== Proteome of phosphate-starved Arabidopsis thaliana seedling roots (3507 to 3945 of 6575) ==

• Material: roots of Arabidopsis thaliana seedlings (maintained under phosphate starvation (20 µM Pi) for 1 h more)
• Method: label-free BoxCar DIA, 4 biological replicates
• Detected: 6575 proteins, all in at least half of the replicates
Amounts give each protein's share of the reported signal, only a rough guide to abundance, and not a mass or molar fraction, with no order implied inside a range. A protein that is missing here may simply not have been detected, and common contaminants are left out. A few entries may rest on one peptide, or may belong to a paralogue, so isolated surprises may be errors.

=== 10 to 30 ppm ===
gene	protein name
2ODDC23.1	Homoarginine-6-hydroxylase 2-ODD-C23.1
2ODDC23.2	Homoarginine-6-hydroxylase 2-ODD-C23.2
AAPT1	Choline/ethanolaminephosphotransferase 1
ABCB28	ABC transporter B family member 28
ABCI8	Iron-sulfur cluster assembly SufBD family protein ABCI8, chloroplastic
ACBP6	Acyl-CoA-binding domain-containing protein 6
ACS12	Probable aminotransferase ACS12
AERO2	Endoplasmic reticulum oxidoreductin-2
AGD8	Probable ADP-ribosylation factor GTPase-activating protein AGD8
AGT1	Serine--glyoxylate aminotransferase
AHA7	ATPase 7, plasma membrane-type
AHK3	Histidine kinase 3
AIG2LC	AIG2-like protein C
AIR9	187-kDa microtubule-associated protein AIR9
AKR4C10	Aldo-keto reductase family 4 member C10
ALA2	Phospholipid-transporting ATPase 2
AMC4	Metacaspase-4
APC1	Calcium-dependent mitochondrial ATP-magnesium/phosphate carrier protein 1
APR2	5'-adenylylsulfate reductase 2, chloroplastic
APY3	Probable apyrase 3
ARR1/ARR2	Two-component response regulator ARR1
ASE2	Amidophosphoribosyltransferase 2, chloroplastic
At1g01170	(thale cress) hypothetical protein
At1g03280	TFIIE-alpha 1
At1g06690	Uncharacterized oxidoreductase At1g06690, chloroplastic
At1g09480	NAD(P)-binding Rossmann-fold superfamily protein
At1g10510	Emb2004
At1g14010	Transmembrane emp24 domain-containing protein p24delta7
At1g16350	Inosine-5'-monophosphate dehydrogenase 2
At1g16860	Uncharacterized membrane protein At1g16860
At1g19110	Inter-alpha-trypsin inhibitor heavy chain-like protein
At1g19530	DNA polymerase epsilon catalytic subunit A
At1g25420	Uncharacterized protein At1g25420
At1g27020	2-oxoadipate dioxygenase/decarboxylase
At1g27150	T7N9.21
At1g29670	GDSL esterase/lipase At1g29670
At1g30910	MOSC domain-containing protein
At1g33610	Uncharacterized protein
At1g44820	At1g44820
At1g48230	Probable sugar phosphate/phosphate translocator At1g48230
At1g53070	Lectin-like protein At1g53070
AT1G54090.1	
At1g54890	Uncharacterized protein At1g54890
At1g55830	(thale cress) hypothetical protein
At1g55890	Small ribosomal subunit protein mS78 (rPPR3a)
AT1G56050.1	
At1g58280	Phosphoglycerate mutase-like protein 2
At1g61730	Probable transcription factor At1g61730
At1g64330	At1g64330
At1g66070	Eukaryotic translation initiation factor 3 subunit J
At1g68300	(thale cress) hypothetical protein
At1g68680	At1g68680
At1g72340	Translation initiation factor eIF2B subunit alpha
At1g73240	Nucleoporin protein Ndc1-Nup protein
At1g73940	(thale cress) hypothetical protein
At1g74640	Alpha/beta-Hydrolases superfamily protein
At1g75510	At1g75700
AT1G77420.1	
At1g80270	Pentatricopeptide repeat-containing protein At1g80270, mitochondrial
At2g03980	GDSL esterase/lipase At2g03980
At2g04170	TRAF-like family protein
AT2G04280.1	At2g04280
At2g12550	Uncharacterized protein At2g12550
At2g15900	Sorting nexin-13
At2g18510	Splicing factor 3B subunit 4
At2g19130	G-type lectin S-receptor-like serine/threonine-protein kinase At2g19130
At2g19160	Core-2/I-branching beta-1,6-N-acetylglucosaminyltransferase family protein
At2g20010	Gls protein (DUF810)
At2g20440	Ypt/Rab-GAP domain of gyp1p superfamily protein
At2g20930	AT2G20930 protein
At2g20950	Phospholipase-like protein (PEARLI 4) family protein
At2g23370	Cyclin delta-3
At2g25520	Probable sugar phosphate/phosphate translocator At2g25520
At2g25800	(thale cress) hypothetical protein
At2g27000	CYP705A8
At2g28490	Vicilin-like seed storage protein At2g28490
AT2G29720.1	
At2g30710	Expressed protein
At2g32450	Uncharacterized TPR repeat-containing protein At2g32450
At2g36360	AT2G36360 protein
At2g39805	Protein YIP
At2g40290	Eukaryotic translation initiation factor 2 subunit alpha homolog
At2g41040	Uncharacterized methyltransferase At2g41040, chloroplastic
At2g41490	UDP-N-acetylglucosamine--dolichyl-phosphate N-acetylglucosaminephosphotransferase
At2g44760	Dihydroorotate dehydrogenase (DUF3598)
At2g44770	ELMO/CED-12 family protein
At2g46540	At2g46540/F11C10.23
At3g01800	Ribosome-recycling factor, chloroplastic
At3g03330	AT3g03330/T21P5_25
At3g03570	(thale cress) hypothetical protein
At3g04470	Uncharacterized protein At3g04470
AT3G05990.1	
At3g07640	(thale cress) hypothetical protein
At3g07680	Transmembrane emp24 domain-containing protein p24beta2
At3g09470	UNC93-like protein 3
At3g09925	Pollen Ole e 1 allergen and extensin family protein
At3g15590	Pentatricopeptide repeat-containing protein At3g15590, mitochondrial
At3g16850	Pectin lyase-like superfamily protein
At3g18410	NADH dehydrogenase [ubiquinone] 1 beta subcomplex subunit 10-B
At3g18790	(thale cress) hypothetical protein
At3g19370	(thale cress) hypothetical protein
At3g19508	LYR motif-containing protein At3g19508
At3g21140	Pyridoxamine 5'-phosphate oxidase family protein
At3g23510	Amine oxidase domain-containing protein
At3g23540	Serine aminopeptidase S33 domain-containing protein
AT3G24160.1	
AT3G24420.1	
At3g28760	3-dehydroquinate synthase
At3g33530	Transducin family protein / WD-40 repeat family protein
At3g44620	acid phosphatase
At3g44820	BTB/POZ domain-containing protein At3g44820
At3g45190	SIT4 phosphatase-associated family protein
At3g47040	Glycosyl hydrolase family protein
At3g47630	Phosphatidate cytidylyltransferase, mitochondrial
At3g49470	Nascent polypeptide-associated complex subunit alpha-like protein 2
At3g51050	FG-GAP repeat-containing protein
At3g51980	Nucleotide exchange factor Fes1 domain-containing protein
AT3G52230.1	
At3g55140	Pectate lyase
At3g55160	(thale cress) hypothetical protein
At3g58520	(thale cress) hypothetical protein
At3g59710	NAD(P)-binding Rossmann-fold superfamily protein
At3g59980	(thale cress) hypothetical protein
At3g61480	Quinoprotein amine dehydrogenase, beta chain-like RIC1-like guanyl-nucleotide exchange factor
At4g01870	TolB protein-like protein
At4g01990	Pentatricopeptide repeat-containing protein At4g01990, mitochondrial
At4g02480	Uncharacterized protein At4g02480
At4g11860	Uncharacterized protein AT4g11860
At4g13180	Uncharacterized protein
At4g13720	Inosine triphosphate pyrophosphatase
At4g16180	Uncharacterized protein
At4g16770	AT4G16770 protein
AT4G17010.1	
At4g20390	CASP-like protein 1B2
At4g23420	NAD(P)-binding Rossmann-fold superfamily protein
At4g24270	RRM domain-containing protein
At4g24380	Dihydrofolate reductase
At4g27400	Late embryogenesis abundant (LEA) protein-like protein
At4g27640	AT4G27640 protein
At4g29490	Xaa-Pro dipeptidase
At4g31080	Lunapark zinc ribbon domain-containing protein
At4g33540	Metallo-beta-lactamase family protein
At4g35560	Uncharacterized protein At4g35560
At4g38890	tRNA-dihydrouridine(47) synthase [NAD(P)(+)]-like
At5g02280	Trafficking protein particle complex subunit
At5g02940	Putative ion channel POLLUX-like 1
At5g03610	GDSL esterase/lipase At5g03610
At5g04885	Uncharacterized protein At5g04885
At5g05570	V-SNARE coiled-coil homology domain-containing protein
AT5G06610.1	
AT5G07630.1	
At5g07860	HXXXD-type acyl-transferase family protein
At5g08160	non-specific serine/threonine protein kinase
AT5G11720.1	
AT5G16280.1	
At5g17010	D-xylose-proton symporter-like 2
At5g17060	ADP-ribosylation factor
At5g18630	Alpha/beta-Hydrolases superfamily protein
At5g19140	(thale cress) hypothetical protein
At5g19370	Rhodanese-like/PpiC domain-containing protein 12, chloroplastic
At5g23490	Uncharacterized protein
At5g24260	At5g24260
At5g24840	tRNA (guanine-N(7)-)-methyltransferase
At5g27970	ARM repeat superfamily protein
At5g35200	Putative clathrin assembly protein At5g35200
At5g35560	UDENN domain-containing protein
At5g38640	Translation initiation factor eIF2B subunit delta
At5g39110	Germin-like protein subfamily 1 member 14
At5g40300	CASP-like protein 4A1
At5g41940	Rab-GAP TBC domain-containing protein
At5g44320	Eukaryotic translation initiation factor 3 subunit D
At5g45210	Disease resistance protein (TIR-NBS-LRR class) family
At5g45490	Probable disease resistance protein At5g45490
At5g49540	ER membrane protein complex subunit 6
At5g49930	Uncharacterized protein At5g49930
At5g49950	Alpha/beta-Hydrolases superfamily protein
AT5G50550.1	
At5g50700	11-beta-hydroxysteroid dehydrogenase-like
AT5G52210.1	
At5g54240	Uncharacterized protein At5g54240
At5g57610	Protein kinase domain-containing protein
At5g60520	(thale cress) hypothetical protein
At5g60530	Late embryogenesis abundant (LEA) protein-like protein
At5g64380	fructose-bisphosphatase
At5g64830	Programmed cell death protein 2 C-terminal domain-containing protein
AT5G65760.1	
ATG101	Autophagy-related protein 101
ATHX	Thioredoxin X, chloroplastic
ATJ15	Chaperone protein dnaJ 15
ATTI3	Defensin-like protein 194
AXS1	UDP-D-apiose/UDP-D-xylose synthase 1
B''ALPHA	Serine/threonine protein phosphatase 2A regulatory subunit B''alpha
BAM3	Beta-amylase 3, chloroplastic
BCCP2/BCCP1	Biotin carboxyl carrier protein of acetyl-CoA carboxylase 2, chloroplastic
BCHB	BEACH domain-containing protein B
BIO2	Biotin synthase, mitochondrial
BRN1	RNA-binding protein BRN1
CARK1	Receptor-like cytoplasmic kinase 1
CASP1	Casparian strip membrane protein 1
CB5LP	Cytochrome B5-like protein
CBBY	CBBY-like protein
CBP60C	Calmodulin-binding protein 60 C
CBSCBSPB3	CBS domain-containing protein CBSCBSPB3
CBSDUF6	DUF21 domain-containing protein At4g33700
CCT6B	T-complex protein 1 subunit zeta 2
CDI	Protein CDI
CERK1	Chitin elicitor receptor kinase 1
CHL	Chloroplastic lipocalin
CHR10	Probable helicase CHR10
CKA4	Casein kinase II subunit alpha-4, chloroplastic
CLPS3	Protein CLP1 homolog
CLT1	Protein CLT1, chloroplastic
CML27	Probable calcium-binding protein CML27
COBL7	COBRA-like protein 7
COG1	Conserved oligomeric Golgi complex subunit 1
COX6B-1	Cytochrome c oxidase subunit 6b-1
CP31A	31 kDa ribonucleoprotein, chloroplastic
CRK5	CDPK-related kinase 5
CRWN3	Protein CROWDED NUCLEI 3
CRY2	Cryptochrome-2
CUL3A	Cullin-3A
CURT1B	Protein CURVATURE THYLAKOID 1B, chloroplastic
CXE18	Probable carboxylesterase 18
CYP59	Peptidyl-prolyl cis-trans isomerase CYP59
CYP84A1	Cytochrome P450 84A1
CYP89A2	Cytochrome P450 89A2
CYSD1	Bifunctional L-3-cyanoalanine synthase/cysteine synthase D1
CYTB5-D	Cytochrome B5 isoform D
DDB1B	DNA damage-binding protein 1b
DELTA-ADR	AP-3 complex subunit delta
DIR13	Dirigent protein 13
DPL1	Sphingosine-1-phosphate lyase
ECH2	Enoyl-CoA hydratase 2, peroxisomal
EER5	Enhanced ethylene response protein 5
EHD1	EH domain-containing protein 1
EIF4E1	Eukaryotic translation initiation factor 4E-1
EIF6-2	Eukaryotic translation initiation factor 6-2
EIN2	Ethylene-insensitive protein 2
ELF5A-3	Eukaryotic translation initiation factor 5A-3
ELP2	Elongator complex protein 2
EMB86	Alanine--tRNA ligase, chloroplastic/mitochondrial
ENODL17	Early nodulin-like protein 17
ERD14	Dehydrin ERD14
ERD15	Protein EARLY RESPONSIVE TO DEHYDRATION 15
ERF1-3	Eukaryotic peptide chain release factor subunit 1-3
ESP3	Pre-mRNA-splicing factor ATP-dependent RNA helicase DEAH1
EXO70A1	Exocyst complex component EXO70A1
EXO70B1	Exocyst complex component EXO70B1
F6'H1	Feruloyl CoA ortho-hydroxylase 1
FAP3	Fatty-acid-binding protein 3, chloroplastic
FBP1	Folate-binding protein 1
FLA16	Fasciclin-like arabinogalactan protein 16
FLA2	Fasciclin-like arabinogalactan protein 2
FOLD1	Bifunctional protein FolD 1, mitochondrial
FPGS1	Folylpolyglutamate synthase
FSD3	Superoxide dismutase [Fe] 3, chloroplastic
FTRA1	Ferredoxin-thioredoxin reductase subunit A1, chloroplastic
FTRA2	Ferredoxin-thioredoxin reductase subunit A2, chloroplastic
FUT12	Putative fucosyltransferase-like protein
FYPP3	Phytochrome-associated serine/threonine-protein phosphatase 3
GASA14	Gibberellin-regulated protein 14
GAUT9	Probable galacturonosyltransferase 9
GC1	Epimerase family protein SDR39U1 homolog, chloroplastic
GCP3	Gamma-tubulin complex component 3
GEBPL	GLABROUS1 enhancer-binding protein-like
GFAT1	Glutamine--fructose-6-phosphate aminotransferase [isomerizing] 1
GGB	Geranylgeranyl transferase type-1 subunit beta
GGP4	Gamma-glutamyl peptidase 4
GGPPS1	Heterodimeric geranylgeranyl pyrophosphate synthase large subunit 1, chloroplastic
GH3.15	Indole-3-acetic acid-amido synthetase GH3.15
GH3.5/GH3.6	Indole-3-acetic acid-amido synthetase GH3.5
GLCAK1	Glucuronokinase 1
GMII	Alpha-mannosidase 2
GNAT8	GCN5-related N-acetyltransferase 8
GNL1	ARF guanine-nucleotide exchange factor GNL1
gpmA1	2,3-bisphosphoglycerate-dependent phosphoglycerate mutase 1
GRV2	DnaJ homolog subfamily C GRV2
GRXC4	Glutaredoxin-C4
GUN4	Tetrapyrrole-binding protein, chloroplastic
GUX3	Putative UDP-glucuronate:xylan alpha-glucuronosyltransferase 3
GWD1	Alpha-glucan water dikinase 1, chloroplastic
HAG3	Elongator complex protein 3
HAM1	Histone acetyltransferase of the MYST family 1
HCF244	Protein HIGH CHLOROPHYLL FLUORESCENCE PHENOTYPE 244, chloroplastic
HDA15	Histone deacetylase 15
HDA19	Histone deacetylase 19
HDA6	Histone deacetylase 6
HEME1	Uroporphyrinogen decarboxylase 1, chloroplastic
HHT1	Omega-hydroxypalmitate O-feruloyl transferase
HRD1B	ERAD-associated E3 ubiquitin-protein ligase HRD1B
IMPDH	Inosine-5'-monophosphate dehydrogenase 1
IPCS2	Phosphatidylinositol:ceramide inositolphosphotransferase 2
IPK2b	Inositol polyphosphate multikinase beta
IQD2	Protein IQ-DOMAIN 2
IREH1	Probable serine/threonine protein kinase IREH1
KIN14A	Kinesin-like protein KIN-14A
KIN14B	Kinesin-like protein KIN-14B
KTI7	Kunitz trypsin inhibitor 7
LAMP1	Probable glutamate carboxypeptidase LAMP1
LCMT1	Leucine carboxyl methyltransferase 1 homolog
LGALDH	L-galactose dehydrogenase
LKHA4	Leucine aminopeptidase
LPAT2	1-acyl-sn-glycerol-3-phosphate acyltransferase 2
LRX4	Leucine-rich repeat extensin-like protein 4
LSG1-1	GTPase LSG1-1
LSM4	Sm-like protein LSM4
LSM8	Sm-like protein LSM8
LTA3	Dihydrolipoyllysine-residue acetyltransferase component 1 of pyruvate dehydrogenase complex, mitochondrial
LTPG13/LTPG14	Non-specific lipid transfer protein GPI-anchored 13
LTPG28	Non-specific lipid transfer protein GPI-anchored 28
MAP1A	Methionine aminopeptidase 1A
MAP2B	Methionine aminopeptidase 2B
MBD10	Methyl-CpG-binding domain-containing protein 10
MCCB	Methylcrotonoyl-CoA carboxylase beta chain, mitochondrial
MEE23	Monolignol oxidoreductase AtBBE-like 15
MGD1	Monogalactosyldiacylglycerol synthase 1, chloroplastic
MIC60	MICOS complex subunit MIC60, mitochondrial
MIRO2	Mitochondrial Rho GTPase 2
MSI4	WD-40 repeat-containing protein MSI4
MSRB2	Peptide methionine sulfoxide reductase B2, chloroplastic
MTV1	Protein MODIFIED TRANSPORT TO THE VACUOLE 1
NCER1	Neutral ceramidase 1
ndhA	NAD(P)H-quinone oxidoreductase subunit 1, chloroplastic
NFS2	Cysteine desulfurase 1, chloroplastic
NIC1	Nicotinamidase 1
NPF2.9	Protein NRT1/ PTR FAMILY 2.9
NTR1	Thioredoxin reductase 1, mitochondrial
NUP133	Nuclear pore complex protein NUP133
NUP93A	Nuclear pore complex protein NUP93A
OTU2	OVARIAN TUMOR DOMAIN-containing deubiquitinating enzyme 2
OVA3	Glutamate--tRNA ligase, chloroplastic/mitochondrial
OVA4	Tryptophan--tRNA ligase, chloroplastic/mitochondrial
P4H3	Probable prolyl 4-hydroxylase 3
P4H4	Probable prolyl 4-hydroxylase 4
P58IPK	DnaJ protein P58IPK homolog
PABN1	Polyadenylate-binding protein 1
PAD2	Proteasome subunit alpha type-7-B
PAD4	Lipase-like PAD4
PAM71-HL	Protein PAM71-homolog, chloroplastic
PAP15	Purple acid phosphatase 15
PAS1	Peptidyl-prolyl cis-trans isomerase PASTICCINO1
PDAT1	Phospholipid:diacylglycerol acyltransferase 1
PDF1A	Peptide deformylase 1A, chloroplastic/mitochondrial
PDIL5-2	Protein disulfide-isomerase 5-2
PDP3	PWWP domain-containing protein 3
PER17	Peroxidase 17
PEX11A	Peroxisomal membrane protein 11A
PGDH3	D-3-phosphoglycerate dehydrogenase 3, chloroplastic
PHB4	Prohibitin-4, mitochondrial
PHOX4	Protein PHOX4
PILS3	Protein PIN-LIKES 3
PIP2-3	Aquaporin PIP2-3
PKP3	Plastidial pyruvate kinase 3, chloroplastic
PLDBETA1	Phospholipase D beta 1
PMAT2	Phenolic glucoside malonyltransferase 2
PME61	Probable pectinesterase/pectinesterase inhibitor 61
PMEI7	Pectinesterase inhibitor 7
PMEI9	Pectinesterase inhibitor 9
PNP2	Polyribonucleotide nucleotidyltransferase 2, mitochondrial
POX1	Proline dehydrogenase 1, mitochondrial
PP2C42	Probable protein phosphatase 2C 42
PPA4	Soluble inorganic pyrophosphatase 4
psbB	Photosystem II CP47 reaction center protein
psbH	Photosystem II reaction center protein H
PUB52	U-box domain-containing protein 52
PUMP2	Mitochondrial uncoupling protein 2
PUMP5	Mitochondrial uncoupling protein 5
RABH1E	Ras-related protein RABH1e
RAF1.1	Rubisco accumulation factor 1.1, chloroplastic
REC1	Protein REDUCED CHLOROPLAST COVERAGE 1
RFC5	Replication factor C subunit 5
RGLG1	E3 ubiquitin-protein ligase RGLG1
RH14	DEAD-box ATP-dependent RNA helicase 14
RH51	DEAD-box ATP-dependent RNA helicase 51
RHM3	Trifunctional UDP-glucose 4,6-dehydratase/UDP-4-keto-6-deoxy-D-glucose 3,5-epimerase/UDP-4-keto-L-rhamnose-reductase RHM3
RICE2	Protein RISC-INTERACTING CLEARING 3'-5' EXORIBONUCLEASE 2
ROPGAP6/ROPGAP7	Rho GTPase-activating protein 6
RPL28A	Large ribosomal subunit protein eL28z
RPL35AC	Large ribosomal subunit protein eL33y
RPL36A	Large ribosomal subunit protein eL36z
RPL36C	Large ribosomal subunit protein eL36x
RPN8B	26S proteasome non-ATPase regulatory subunit 7 homolog B
RPS14C	Small ribosomal subunit protein uS11x
RPS17B	Small ribosomal subunit protein eS17y
RPS9M	Small ribosomal subunit protein uS9m
RRP5	rRNA biogenesis protein RRP5
RS41	Serine/arginine-rich splicing factor RS41
S-ACP-DES5	Stearoyl-[acyl-carrier-protein] 9-desaturase 5, chloroplastic
SAD2	Importin beta-like SAD2
SAMC1	S-adenosylmethionine carrier 1, chloroplastic/mitochondrial
SCPL3	Serine carboxypeptidase-like 3
SDC	Serine decarboxylase
SDR2b	Short-chain dehydrogenase/reductase 2b
SIP2-1	Probable aquaporin SIP2-1
SKIP16	F-box protein SKIP16
SKP1A	SKP1-like protein 1A
SOT8	Cytosolic sulfotransferase 8
SRK2D	Serine/threonine-protein kinase SRK2D
SS4	Probable starch synthase 4, chloroplastic/amyloplastic
SUN1	SUN domain-containing protein 1
TAAC	Thylakoid ADP,ATP carrier protein, chloroplastic
TBL37	Protein trichome birefringence-like 37
TDX	TPR repeat-containing thioredoxin TDX
TFCD	Tubulin-folding cofactor D
TIC55	Protein TIC 55, chloroplastic
TIF3K1	Eukaryotic translation initiation factor 3 subunit K
TIM13	Mitochondrial import inner membrane translocase subunit TIM13
TIM50	Mitochondrial import inner membrane translocase subunit TIM50
TMN5	Transmembrane 9 superfamily member 5
TOC132	Translocase of chloroplast 132, chloroplastic
TOL9	TOM1-like protein 9
TOM6	Mitochondrial import receptor subunit TOM6 homolog
TOPP3	Serine/threonine-protein phosphatase PP1 isozyme 3
TPK1	Thiamine pyrophosphokinase 1
TPS22	Terpenoid synthase 22
TRX4	Thioredoxin H4
TSC10A	3-dehydrosphinganine reductase TSC10A
TTM1	Inorganic pyrophosphatase TTM1
TYW1	S-adenosyl-L-methionine-dependent tRNA 4-demethylwyosine synthase
U2AF35A/U2AF35B	Splicing factor U2af small subunit A
UBC5/UBC4	Ubiquitin-conjugating enzyme E2 5
UCRQ-1/UCRQ-2	Cytochrome b-c1 complex subunit 8-1, mitochondrial
UGE1	Bifunctional UDP-glucose 4-epimerase and UDP-xylose 4-epimerase 1
UGT89B1	Flavonol 3-O-glucosyltransferase UGT89B1
UKL4	Uridine kinase-like protein 4
UPL7	E3 ubiquitin-protein ligase UPL7
URE	Urease
UXS2	UDP-glucuronic acid decarboxylase 2
VAC14	Protein VAC14 homolog
VDAC4	Mitochondrial outer membrane protein porin 4
VHA-G2	V-type proton ATPase subunit G2
VPS29	Vacuolar protein sorting-associated protein 29
VPS9A	Vacuolar protein sorting-associated protein 9A
VSP1	Vegetative storage protein 1
VSR1	Vacuolar-sorting receptor 1
WAT1	Protein WALLS ARE THIN 1
WIT2	WPP domain-interacting tail-anchored protein 2
XRN3	5'-3' exoribonuclease 3
XTH22	Xyloglucan endotransglucosylase/hydrolase protein 22